## Obsc Protein Obscurin in Drosophila melanogaster

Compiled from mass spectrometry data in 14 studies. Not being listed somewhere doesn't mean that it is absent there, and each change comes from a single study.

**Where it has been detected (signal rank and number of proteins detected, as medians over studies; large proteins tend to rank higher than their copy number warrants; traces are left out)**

- flight muscle: no. 47 of 2200 (1 study)
- female reproductive tract: no. 83 of 1700 (1 study)
- whole body: no. 270 of 3100 (3 studies, 79 to 460)
- prepupa: no. 460 of 6900 (1 study)
- head: no. 400 of 4600 (4 studies, 75 to 1100)
- larva: no. 490 of 5100 (2 studies, 440 to 540)
- midgut: no. 890 of 1900 (2 studies, 670 to 1100)
- testis: no. 3800 of 5700 (1 study)

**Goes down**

- salm knockdown vs wild type — indirect flight muscles of adult Drosophila melanogaster — 1.9-fold (n=2)

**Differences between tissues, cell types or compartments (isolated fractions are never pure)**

- jump muscle vs flight muscle — Drosophila melanogaster — 1.7-fold lower (n=2)